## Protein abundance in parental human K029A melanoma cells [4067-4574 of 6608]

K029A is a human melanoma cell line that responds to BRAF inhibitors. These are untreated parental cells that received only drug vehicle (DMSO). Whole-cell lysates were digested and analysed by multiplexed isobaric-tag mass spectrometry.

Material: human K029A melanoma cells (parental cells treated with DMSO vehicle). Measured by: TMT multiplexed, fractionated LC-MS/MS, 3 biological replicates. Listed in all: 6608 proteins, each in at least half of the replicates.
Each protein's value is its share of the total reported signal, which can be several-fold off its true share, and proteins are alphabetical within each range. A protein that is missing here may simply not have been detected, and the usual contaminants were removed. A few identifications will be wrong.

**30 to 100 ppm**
A0A087WZ62 (Mannosyltransferase)
AAGAB (Alpha- and gamma-adaptin-binding protein p34)
AAMP (Angio-associated migratory cell protein)
AATF (Protein AATF)
ABCA2 (ATP-binding cassette sub-family A member 2)
ABHD17B (Alpha/beta hydrolase domain-containing protein 17B)
ABHD6 (Monoacylglycerol lipase ABHD6)
ACAD8 (Isobutyryl-CoA dehydrogenase, mitochondrial)
ACTR5 (Actin-related protein 5)
ADGRE5 (Adhesion G protein-coupled receptor E5)
ADO (2-aminoethanethiol dioxygenase)
AEN (Apoptosis-enhancing nuclease)
AFF1 (AF4/FMR2 family member 1)
AK6 (Adenylate kinase isoenzyme 6)
AKT1 (RAC-alpha serine/threonine-protein kinase)
AKTIP (AKT-interacting protein)
ALDH6A1 (Methylmalonate-semialdehyde/malonate-semialdehyde dehydrogenase [acylating], mitochondrial)
ALKBH3 (Alpha-ketoglutarate-dependent dioxygenase alkB homolog 3)
ALMS1 (Centrosome-associated protein ALMS1)
AP4B1 (AP-4 complex subunit beta-1)
APLP2 (Amyloid beta precursor like protein 2)
APRT (Adenine phosphoribosyltransferase)
ARAF (ARAF protein)
ARF5 (ADP-ribosylation factor 5)
ARFIP2 (Arfaptin-2)
ARHGAP18 (Rho GTPase-activating protein 18)
ARHGAP21 (Rho GTPase-activating protein 21)
ARHGAP26 (Rho GTPase-activating protein 26)
ARID3A (AT-rich interactive domain-containing protein 3A)
ARL14EP (ARL14 effector protein)
ARMC10 (Armadillo repeat-containing protein 10)
ARPP19 (cAMP-regulated phosphoprotein 19)
ARV1 (Protein ARV1)
ASAP2 (Arf-GAP with SH3 domain, ANK repeat and PH domain-containing protein 2)
ASB6 (Ankyrin repeat and SOCS box protein 6)
ASB9 (Ankyrin repeat and SOCS box protein 9)
ASCC1 (Activating signal cointegrator 1 complex subunit 1)
ASL (Argininosuccinate lyase)
ASMTL (Probable bifunctional dTTP/UTP pyrophosphatase/methyltransferase protein)
ATP11B (Phospholipid-transporting ATPase IF)
ATP5F1D (ATP synthase F(1) complex subunit delta, mitochondrial)
ATP5F1EP2 (ATP synthase subunit epsilon-like protein, mitochondrial)
ATP5MC2 (ATP synthase F(0) complex subunit C2, mitochondrial)
ATP6AP2 (Renin receptor)
ATP6V0A2 (V-type proton ATPase 116 kDa subunit a 2)
BABAM1 (BRISC and BRCA1-A complex member 1)
BAG5 (BAG family molecular chaperone regulator 5)
BAP1 (Ubiquitin carboxyl-terminal hydrolase BAP1)
BCR (Breakpoint cluster region protein)
BIN3 (Bridging integrator 3)
BLM (RecQ-like DNA helicase BLM)
BLTP3A (Bridge-like lipid transfer protein family member 3A)
BNIP1 (Vesicle transport protein SEC20)
BNIP2 (BCL2/adenovirus E1B 19 kDa protein-interacting protein 2)
BRAP (BRCA1-associated protein)
BRPF3 (Bromodomain and PHD finger-containing protein 3)
BUD23 (18S rRNA (guanine-N(7))-methyltransferase)
C11orf98 (Uncharacterized protein C11orf98)
C12orf45 (NOP protein chaperone 1)
C1GALT1C1 (C1GALT1-specific chaperone 1)
C1orf174 (UPF0688 protein C1orf174)
C3orf38 (Uncharacterized protein C3orf38)
CAVIN1 (Caveolae-associated protein 1)
CBLL1 (E3 ubiquitin-protein ligase Hakai)
CBR3 (Carbonyl reductase [NADPH] 3)
CCDC186 (Coiled-coil domain-containing protein 186)
CCNDBP1 (Cyclin-D1-binding protein 1)
CCNL1 (Cyclin-L1)
CCP110 (Centriolar coiled-coil protein of 110 kDa)
CD47 (Leukocyte surface antigen CD47)
CDC123 (Translation initiation factor eIF2 assembly protein)
CDC20 (Cell division cycle protein 20 homolog)
CDK13 (Cyclin-dependent kinase 13)
CDK5RAP3 (CDK5 regulatory subunit-associated protein 3)
CEACAM1 (Cell adhesion molecule CEACAM1)
CENPH (Centromere protein H)
CENPL (Centromere protein L)
CEP350 (Centrosome-associated protein 350)
CFAP36 (Cilia- and flagella-associated protein 36)
CHD9 (Chromodomain-helicase-DNA-binding protein 9)
CHKA (Choline kinase alpha)
CHMP7 (Charged multivesicular body protein 7)
CHPF (Chondroitin sulfate synthase 2)
CHPT1 (Cholinephosphotransferase 1)
CIAO2B (Cytosolic iron-sulfur assembly component 2B)
CLDND1 (Claudin domain-containing protein 1)
CLEC16A (Protein CLEC16A)
CMC1 (COX assembly mitochondrial protein homolog)
CNNM3 (Metal transporter CNNM3)
CNOT3 (CCR4-NOT transcription complex subunit 3)
CNOT7 (CCR4-NOT transcription complex subunit 7)
COASY (Bifunctional coenzyme A synthase)
COG8 (Conserved oligomeric Golgi complex subunit 8)
COPS8 (COP9 signalosome complex subunit 8)
CPEB2 (Cytoplasmic polyadenylation element-binding protein 2)
CPNE8 (Copine-8)
CREB1 (Cyclic AMP-responsive element-binding protein 1)
CRTC2 (CREB-regulated transcription coactivator 2)
CRY1 (Cryptochrome-1)
CTDSPL2 (CTD small phosphatase-like protein 2)
CTSC (Dipeptidyl peptidase 1)
CXorf38 (Uncharacterized protein CXorf38)
CYLD (Ubiquitin carboxyl-terminal hydrolase CYLD)
CYTH1 (Cytohesin-1)
DAG1 (Dystroglycan 1)
DAGLB (Diacylglycerol lipase-beta)
DAXX (Death domain-associated protein 6)
DCAF16 (DDB1- and CUL4-associated factor 16)
DCTN6 (Dynactin subunit 6)
DDAH1 (N(G),N(G)-dimethylarginine dimethylaminohydrolase 1)
DENND5B (DENN domain-containing protein 5B)
DERA (Deoxyribose-phosphate aldolase)
DHODH (Dihydroorotate dehydrogenase (quinone), mitochondrial)
DHX32 (Putative pre-mRNA-splicing factor ATP-dependent RNA helicase DHX32)
DNAJB12 (DnaJ (Hsp40) homolog, subfamily B, member 12, isoform CRA_c)
DNAJB6 (DnaJ homolog subfamily B member 6)
DNASE2 (Deoxyribonuclease-2-alpha)
DNPH1 (2'-deoxynucleoside 5'-phosphate N-hydrolase 1)
DNTTIP1 (Deoxynucleotidyltransferase terminal-interacting protein 1)
DOT1L (Histone-lysine N-methyltransferase, H3 lysine-79 specific)
DPCD (Protein DPCD)
DPH2 (2-(3-amino-3-carboxypropyl)histidine synthase subunit 2)
DYM (Dymeclin)
DYNLT3 (Dynein light chain Tctex-type 3)
E9PI62 (Mitochondrial GTPase 1)
ECM1 (Extracellular matrix protein 1)
ECSIT (Evolutionarily conserved signaling intermediate in Toll pathway, mitochondrial)
EIF4ENIF1 (Eukaryotic translation initiation factor 4E transporter)
ELL (RNA polymerase II elongation factor ELL)
EMC3 (ER membrane protein complex subunit 3)
EML3 (Echinoderm microtubule associated protein like 3, isoform CRA_e)
ENTPD6 (Ectonucleoside triphosphate diphosphohydrolase 6)
ERBB2 (Receptor tyrosine-protein kinase erbB-2)
ERCC4 (DNA repair endonuclease XPF)
ERCC5 (DNA excision repair protein ERCC-5)
ERGIC2 (Endoplasmic reticulum-Golgi intermediate compartment protein 2)
ETNK1 (Ethanolamine kinase 1)
EXOSC4 (Exosome complex component RRP41)
EXOSC5 (Exosome complex component RRP46)
EXOSC6 (Exosome complex component MTR3)
FAM208B (Protein FAM208B)
FAM210B (Protein FAM210B, mitochondrial)
FAM76B (Protein FAM76B)
FANCB (Fanconi anemia group B protein)
FARP2 (FERM, ARHGEF and pleckstrin domain-containing protein 2)
FAT1 (Protocadherin Fat 1)
FBXL18 (F-box/LRR-repeat protein 18)
FCF1 (rRNA-processing protein FCF1 homolog)
FCHSD1 (F-BAR and double SH3 domains protein 1)
FKBP7 (Peptidyl-prolyl cis-trans isomerase FKBP7)
FLAD1 (FAD synthase)
FOXRED2 (FAD-dependent oxidoreductase domain-containing protein 2)
FRG1 (Protein FRG1)
FUCA2 (Plasma alpha-L-fucosidase)
FXN (Frataxin, mitochondrial)
GADD45GIP1 (Large ribosomal subunit protein mL64)
GALNT4 (Polypeptide N-acetylgalactosaminyltransferase 4)
GCDH (Glutaryl-CoA dehydrogenase, mitochondrial)
GCOM1 (GRINL1A combined protein 15)
GEMIN8 (Gem-associated protein 8)
GFAP (Glial fibrillary acidic protein)
GFPT2 (Glutamine--fructose-6-phosphate aminotransferase [isomerizing] 2)
GINS1 (DNA replication complex GINS protein PSF1)
GINS4 (DNA replication complex GINS protein SLD5)
GLRX2 (Glutaredoxin-2, mitochondrial)
GLTP (Glycolipid transfer protein)
GLUL (Glutamine synthetase)
GMIP (GEM-interacting protein)
GMPPB (Mannose-1-phosphate guanylyltransferase catalytic subunit beta)
GNB1 (Guanine nucleotide-binding protein G(I)/G(S)/G(T) subunit beta-1)
GNPTAB (N-acetylglucosamine-1-phosphotransferase subunits alpha/beta)
GNPTG (N-acetylglucosamine-1-phosphotransferase subunit gamma)
GPATCH4 (G patch domain-containing protein 4)
GPS2 (G protein pathway suppressor 2)
GRK6 (G protein-coupled receptor kinase 6)
GSTCD (Glutathione S-transferase C-terminal domain-containing protein)
GSTZ1 (Maleylacetoacetate isomerase)
GYPC (Glycophorin-C)
GYS1 (Glycogen [starch] synthase, muscle)
HAGHL (Hydroxyacylglutathione hydrolase-like protein)
HAUS3 (HAUS augmin-like complex subunit 3)
HAUS8 (HAUS augmin-like complex subunit 8)
HDAC6 (Protein deacetylase HDAC6)
HDHD3 (Haloacid dehalogenase-like hydrolase domain-containing protein 3)
HDHD5 (Haloacid dehalogenase-like hydrolase domain-containing 5)
HGH1 (Protein HGH1 homolog)
HINT3 (Adenosine 5'-monophosphoramidase HINT3)
HIRA (Protein HIRA)
HMGB3 (High mobility group protein B3)
HMGCL (Hydroxymethylglutaryl-CoA lyase, mitochondrial)
HMGN2 (Non-histone chromosomal protein HMG-17)
HPF1 (Histone PARylation factor 1)
HPS3 (BLOC-2 complex member HPS3)
HSPBAP1 (HSPB1-associated protein 1)
HUS1 (Checkpoint protein HUS1)
IBA57 (Iron-sulfur cluster assembly factor IBA57, mitochondrial)
IFT27 (Intraflagellar transport protein 27 homolog)
IFT74 (Intraflagellar transport protein 74 homolog)
IMP4 (U3 small nucleolar ribonucleoprotein protein IMP4)
ING5 (Inhibitor of growth protein 5)
IPO4 (Importin-4)
IQGAP3 (Ras GTPase-activating-like protein IQGAP3)
IRF3 (Interferon regulatory factor 3)
IRS2 (Insulin receptor substrate 2)
ITGA2 (Integrin alpha-2)
JMJD6 (Bifunctional arginine demethylase and lysyl-hydroxylase JMJD6)
KANSL1 (KAT8 regulatory NSL complex subunit 1)
KBTBD4 (Kelch repeat and BTB domain-containing protein 4)
KBTBD6 (Kelch repeat and BTB domain-containing protein 6)
KCTD15 (BTB/POZ domain-containing protein KCTD15)
KDM5A (Lysine-specific demethylase 5A)
KHDC4 (KH homology domain-containing protein 4)
KHNYN (Protein KHNYN)
KIAA1217 (Sickle tail protein homolog)
KIF1C (Kinesin-like protein KIF1C)
KIF7 (Kinesin-like protein KIF7)
KLC4 (Kinesin light chain 4)
KPNA5 (Importin subunit alpha-6)
KPNA6 (Importin subunit alpha-7)
L1CAM (Neural cell adhesion molecule L1)
LACTB (Serine beta-lactamase-like protein LACTB, mitochondrial)
LAMA1 (Laminin subunit alpha-1)
LAMB2 (Laminin subunit beta-2)
LCMT1 (Leucine carboxyl methyltransferase 1)
LCORL (Ligand-dependent nuclear receptor corepressor-like protein)
LENG1 (Leukocyte receptor cluster member 1)
LETMD1 (LETM1 domain-containing protein 1)
LIG4 (DNA ligase 4)
LRCH2 (Leucine-rich repeat and calponin homology domain-containing protein 2)
LRRC8A (Volume-regulated anion channel subunit LRRC8A)
LUC7L (Putative RNA-binding protein Luc7-like 1)
LZIC (Protein LZIC)
MACROD1 (ADP-ribose glycohydrolase MACROD1)
MAEA (E3 ubiquitin-protein transferase MAEA)
MAN1A1 (Mannosyl-oligosaccharide 1,2-alpha-mannosidase IA)
MAN2C1 (Alpha-mannosidase 2C1)
MAP1A (Microtubule-associated protein 1A)
MAP2K7 (Dual specificity mitogen-activated protein kinase kinase 7)
MAP3K2 (Mitogen-activated protein kinase kinase kinase 2)
MAP3K20 (Mitogen-activated protein kinase kinase kinase 20)
MAPKAPK3 (MAP kinase-activated protein kinase 3)
MARS2 (Methionine--tRNA ligase, mitochondrial)
MBD2 (Methyl-CpG-binding domain protein 2)
MBD4 (Methyl-CpG-binding domain protein 4)
MBOAT2 (Membrane-bound glycerophospholipid O-acyltransferase 2)
MCRS1 (Microspherule protein 1)
MED31 (Mediator of RNA polymerase II transcription subunit 31)
MED6 (Mediator of RNA polymerase II transcription subunit 6)
MED8 (Mediator of RNA polymerase II transcription subunit 8)
METTL16 (RNA N(6)-adenosine-methyltransferase METTL16)
MEX3D (RNA-binding protein MEX3D)
MFF (Mitochondrial fission factor)
MGST3 (Microsomal glutathione S-transferase 3)
MIEF1 (Mitochondrial dynamics protein MID51)
MIGA1 (Mitoguardin 1)
MIS12 (Protein MIS12 homolog)
MLLT1 (Protein ENL)
MLXIP (MLX-interacting protein)
MOCS2 (Molybdopterin synthase catalytic subunit)
MORF4L2 (Mortality factor 4-like protein 2)
MRPL2 (Large ribosomal subunit protein uL2m)
MRPL30 (Large ribosomal subunit protein uL30m)
MRPL49 (Large ribosomal subunit protein mL49)
MRPL55 (Large ribosomal subunit protein mL55)
MRPL57 (Large ribosomal subunit protein mL63)
MRPS6 (Small ribosomal subunit protein bS6m)
MSL1 (Male-specific lethal 1 homolog)
MSRA (Mitochondrial peptide methionine sulfoxide reductase)
MYO10 (Unconventional myosin-X)
NAA30 (N-alpha-acetyltransferase 30)
NADSYN1 (Glutamine-dependent NAD(+) synthetase)
NCAPH2 (Condensin-2 complex subunit H2)
NCS1 (Neuronal calcium sensor 1)
NDN (Necdin)
NDUFA10 (NADH dehydrogenase [ubiquinone] 1 alpha subcomplex subunit 10, mitochondrial)
NDUFB6 (NADH dehydrogenase [ubiquinone] 1 beta subcomplex subunit 6)
NDUFB8 (NADH dehydrogenase [ubiquinone] 1 beta subcomplex subunit 8, mitochondrial)
NDUFC2 (NADH dehydrogenase [ubiquinone] 1 subunit C2)
NEDD9 (Enhancer of filamentation 1)
NEK7 (Serine/threonine-protein kinase Nek7)
NELFCD (Negative elongation factor C/D)
NEMP1 (Nuclear envelope integral membrane protein 1)
NEO1 (Neogenin)
NES (Nestin)
NFAT5 (Nuclear factor of activated T-cells 5)
NFU1 (NFU1 iron-sulfur cluster scaffold homolog, mitochondrial)
NHP2 (H/ACA ribonucleoprotein complex subunit 2)
NIPSNAP1 (Protein NipSnap homolog 1)
NIPSNAP3A (Protein NipSnap homolog 3A)
NME4 (Nucleoside diphosphate kinase)
NMRAL1 (NmrA-like family domain-containing protein 1)
NOL4L (Nucleolar protein 4-like)
NR3C1 (Glucocorticoid receptor)
NRBF2 (Nuclear receptor-binding factor 2)
NSMAF (Protein FAN)
NSMCE4A (Non-structural maintenance of chromosomes element 4 homolog A)
NSUN6 (tRNA (cytosine(72)-C(5))-methyltransferase NSUN6)
NT5C2 (Cytosolic purine 5'-nucleotidase)
NUBP2 (Cytosolic Fe-S cluster assembly factor NUBP2)
NUDT3 (Diphosphoinositol polyphosphate phosphohydrolase 1)
NUP37 (Nucleoporin Nup37)
NUP58 (Nucleoporin p58/p45)
OCIAD1 (OCIA domain-containing protein 1)
ODR4 (Protein odr-4 homolog)
OMA1 (Metalloendopeptidase OMA1, mitochondrial)
ORC1 (Origin recognition complex subunit 1)
OTUD6B (Deubiquitinase OTUD6B)
PACS1 (Phosphofurin acidic cluster sorting protein 1)
PARP10 (Poly [ADP-ribose] polymerase)
PARP9 (Protein mono-ADP-ribosyltransferase PARP9)
PBDC1 (Protein PBDC1)
PCCA (Propionyl-CoA carboxylase alpha chain, mitochondrial)
PDCD2L (Programmed cell death protein 2-like)
PDE4D (3',5'-cyclic-AMP phosphodiesterase 4D)
PDLIM2 (PDZ and LIM domain protein 2)
PDPR (Pyruvate dehydrogenase phosphatase regulatory subunit, mitochondrial)
PDZD8 (PDZ domain-containing protein 8)
PEAK1 (Inactive tyrosine-protein kinase PEAK1)
PEX5 (cDNA FLJ56404, highly similar to Peroxisomal targeting signal 1 receptor)
PEX6 (Peroxisomal ATPase PEX6)
PFN2 (Profilin)
PHF1 (PHD finger protein 1)
PHF10 (PHD finger protein 10)
PHF2 (Lysine-specific demethylase PHF2)
PIGO (GPI ethanolamine phosphate transferase 3, catalytic subunit)
PIGT (GPI transamidase component PIG-T)
PIH1D1 (PIH1 domain-containing protein 1)
PIK3CA (Phosphatidylinositol 4,5-bisphosphate 3-kinase catalytic subunit alpha isoform)
PIN1 (Peptidyl-prolyl cis-trans isomerase NIMA-interacting 1)
PIP4P1 (Type 1 phosphatidylinositol 4,5-bisphosphate 4-phosphatase)
PITPNC1 (Cytoplasmic phosphatidylinositol transfer protein 1)
PLD1 (Phospholipase D1)
PNISR (Arginine/serine-rich protein PNISR)
PNPO (Pyridoxine-5'-phosphate oxidase)
POC5 (Centrosomal protein POC5)
POLE3 (DNA polymerase epsilon subunit 3)
POLK (DNA polymerase kappa)
POMP (Proteasome maturation protein)
PPIG (Peptidyl-prolyl cis-trans isomerase G)
PPIL3 (Peptidyl-prolyl cis-trans isomerase)
PPIP5K1 (Inositol hexakisphosphate and diphosphoinositol-pentakisphosphate kinase 1)
PPP1R11 (E3 ubiquitin-protein ligase PPP1R11)
PPP2R3A (Serine/threonine-protein phosphatase 2A regulatory subunit B'' subunit alpha)
PPP3CB (Serine/threonine-protein phosphatase 2B catalytic subunit beta isoform)
PRORP (Mitochondrial ribonuclease P catalytic subunit)
PRPF38A (Pre-mRNA-splicing factor 38A)
PSMD7 (26S proteasome non-ATPase regulatory subunit 7)
PSMF1 (Proteasome inhibitor PI31 subunit)
PTMA (Prothymosin alpha)
PTRH1 (Peptidyl-tRNA hydrolase)
PYROXD1 (Pyridine nucleotide-disulfide oxidoreductase domain-containing protein 1)
QNG1 (Queuosine 5'-phosphate N-glycosylase/hydrolase)
QTRT2 (Queuine tRNA-ribosyltransferase accessory subunit 2)
RAB11FIP1 (Rab11 family-interacting protein 1)
RAB29 (Ras-related protein Rab-7L1)
RAB5IF (GEL complex subunit OPTI)
RAB9A (Ras-related protein Rab-9A)
RABAC1 (Prenylated Rab acceptor protein 1)
RASSF3 (Ras association domain-containing protein 3)
RASSF8 (Ras association domain-containing protein 8)
RB1CC1 (RB1-inducible coiled-coil protein 1)
RBBP9 (Serine hydrolase RBBP9)
RBM15B (Putative RNA-binding protein 15B)
RC3H2 (Roquin-2)
RCOR1 (REST corepressor 1)
RECQL5 (ATP-dependent DNA helicase Q5)
RELL1 (RELT-like protein 1)
RFXAP (Regulatory factor X-associated protein)
RHBDD3 (Rhomboid domain-containing protein 3)
RHOB (Rho-related GTP-binding protein RhoB)
RHOT1 (Mitochondrial Rho GTPase 1)
RILPL2 (RILP-like protein 2)
RIMOC1 (RAB7A-interacting MON1-CCZ1 complex subunit 1)
RMC1 (Regulator of MON1-CCZ1 complex)
RMI1 (RecQ-mediated genome instability protein 1)
RMND5A (E3 ubiquitin-protein transferase RMND5A)
RNASEH1 (Ribonuclease H1)
RNASEH2A (Ribonuclease H2 subunit A)
RNF13 (E3 ubiquitin-protein ligase RNF13)
RNPC3 (RNA-binding region-containing protein 3)
RPA2 (Replication protein A 32 kDa subunit)
RPAIN (RPA-interacting protein)
RPL7L1 (Ribosomal protein uL30-like)
RPP38 (Ribonuclease P protein subunit p38)
RPP40 (Ribonuclease P protein subunit p40)
RPRD1A (Regulation of nuclear pre-mRNA domain-containing protein 1A)
RPS6KB1 (Ribosomal protein S6 kinase beta-1)
RPS6KB2 (Ribosomal protein S6 kinase beta-2)
RRM2B (Ribonucleoside-diphosphate reductase subunit M2 B)
RSBN1 (Lysine-specific demethylase 9)
RTN3 (Reticulon-3)
RXRA (Retinoic acid receptor RXR-alpha)
S100A11 (Protein S100-A11)
SASH1 (SAM and SH3 domain-containing protein 1)
SCAMP3 (Secretory carrier-associated membrane protein 3)
SEC14L1 (SEC14-like protein 1)
SEC24A (Protein transport protein Sec24A)
SECISBP2L (Selenocysteine insertion sequence-binding protein 2-like)
SELENOF (Selenoprotein F)
SELENON (Selenoprotein N)
SELENOO (Protein adenylyltransferase SelO, mitochondrial)
SELENOT (Selenoprotein T)
SENP1 (Sentrin-specific protease 1)
SENP3 (Sentrin-specific protease 3)
SENP5 (Sentrin-specific protease 5)
SEPTIN11 (Septin-11)
SERPINB2 (Plasminogen activator inhibitor 2)
SFI1 (Protein SFI1 homolog)
SGF29 (SAGA-associated factor 29)
SH3BGRL2 (SH3 domain-binding glutamic acid-rich-like protein 2)
SHCBP1 (SHC SH2 domain-binding protein 1)
SHFL (Shiftless antiviral inhibitor of ribosomal frameshifting protein)
SKP1 (S-phase kinase-associated protein 1)
SLC25A16 (Solute carrier family 25 member 16)
SLC2A3 (Solute carrier family 2, facilitated glucose transporter member 3)
SLC33A1 (Acetyl-coenzyme A transporter 1)
SLC43A3 (Equilibrative nucleobase transporter 1)
SMAD2 (Mothers against decapentaplegic homolog 2)
SMAP1 (Stromal membrane-associated protein 1)
SNIP1 (Smad nuclear-interacting protein 1)
SNX33 (Sorting nexin-33)
SORT1 (Sortilin)
SPG7 (Paraplegin)
SPINDOC (Spindlin interactor and repressor of chromatin-binding protein)
SRC (Proto-oncogene tyrosine-protein kinase Src)
SREBF1 (Sterol regulatory element-binding protein 1)
SRP19 (Signal recognition particle 19 kDa protein)
SRSF6 (Serine/arginine-rich splicing factor 6)
SSH1 (Protein phosphatase Slingshot homolog 1)
STAG1 (Cohesin subunit SA-1)
STAM (Signal transducing adapter molecule 1)
STIM1 (STIM1L)
STK24 (Serine/threonine-protein kinase 24)
STK25 (Serine/threonine-protein kinase 25)
STK3 (Serine/threonine-protein kinase 3)
STX16 (Syntaxin-16)
SYNJ2BP-COX16 (SYNJ2BP-COX16 readthrough)
TAF2 (Transcription initiation factor TFIID subunit 2)
TAF4 (Transcription initiation factor TFIID subunit 4)
TAF7 (Transcription initiation factor TFIID subunit 7)
TATDN1 (Putative deoxyribonuclease TATDN1)
TBC1D10B (TBC1 domain family member 10B)
TBC1D13 (TBC1 domain family member 13)
TBC1D15 (TBC1 domain family member 15)
TBC1D2 (TBC1 domain family member 2A)
TBC1D22B (TBC1 domain family member 22B)
THYN1 (Thymocyte nuclear protein 1)
TIMM10 (Mitochondrial import inner membrane translocase subunit Tim10)
TIMM10B (Mitochondrial import inner membrane translocase subunit Tim10 B)
TIMP2 (Metalloproteinase inhibitor 2)
TK1 (Thymidine kinase)
TMA16 (Translation machinery-associated protein 16)
TMED8 (Protein TMED8)
TMED9 (Transmembrane emp24 domain-containing protein 9)
TMEM110-MUSTN1 (TMEM110-MUSTN1 readthrough)
TMEM192 (Transmembrane protein 192)
TMEM230 (Transmembrane protein 230)
TMEM30A (Cell cycle control protein 50A)
TMEM33 (Transmembrane protein 33)
TMOD2 (Tropomodulin-2)
TNRC18 (Trinucleotide repeat-containing gene 18 protein)
TONSL (Tonsoku-like protein)
TOP3B (DNA topoisomerase 3-beta-1)
TOX4 (TOX high mobility group box family member 4)
TPPP (Tubulin polymerization-promoting protein)
TPRG1L (Tumor protein p63-regulated gene 1-like protein)
TRAF6 (TNF receptor-associated factor 6)
TRAPPC5 (Trafficking protein particle complex subunit 5)
TRIM11 (E3 ubiquitin-protein ligase TRIM11)
TRPC4AP (Short transient receptor potential channel 4-associated protein)
TRUB2 (Pseudouridylate synthase TRUB2, mitochondrial)
TSPAN31 (Tetraspanin-31)
TTI1 (TELO2-interacting protein 1 homolog)
TUT1 (Speckle targeted PIP5K1A-regulated poly(A) polymerase)
TUT4 (Terminal uridylyltransferase 4)
TXNDC15 (Thioredoxin domain-containing protein 15)
TXNDC17 (Thioredoxin domain-containing protein 17)
TYMS (Thymidylate synthase)
TYRO3 (Tyrosine-protein kinase receptor TYRO3)
TYW5 (tRNA wybutosine-synthesizing protein 5)
UBE2J1 (Ubiquitin-conjugating enzyme E2 J1)
UCK1 (Uridine-cytidine kinase 1)
UIMC1 (BRCA1-A complex subunit RAP80)
URI1 (Unconventional prefoldin RPB5 interactor 1)
USP28 (Ubiquitin carboxyl-terminal hydrolase 28)
UTP3 (Something about silencing protein 10)
VAMP8 (Vesicle-associated membrane protein 8)
VMP1 (Vacuole membrane protein 1)
VPS28 (Vacuolar protein sorting-associated protein 28 homolog)
VPS72 (Vacuolar protein sorting-associated protein 72 homolog)
WDR41 (WD repeat-containing protein 41)
WDR45 (WD repeat domain phosphoinositide-interacting protein 4)
WDR73 (Integrator complex assembly factor WDR73)
WDR77 (Methylosome protein WDR77)
WFS1 (Wolframin)
WWP1 (NEDD4-like E3 ubiquitin-protein ligase WWP1)
XPC (DNA repair protein complementing XP-C cells)
ZBED1 (E3 SUMO-protein ligase ZBED1)
ZBTB11 (Zinc finger and BTB domain-containing protein 11)
ZBTB38 (Zinc finger and BTB domain-containing protein 38)
ZMYM2 (Zinc finger MYM-type protein 2)
ZNF407 (Zinc finger protein 407)
ZNF503 (Zinc finger protein 503)
ZNF608 (Zinc finger protein 608)
ZNF609 (Zinc finger protein 609)
ZNF644 (Zinc finger protein 644)
ZNF787 (Zinc finger protein 787)
ZNF830 (Zinc finger protein 830)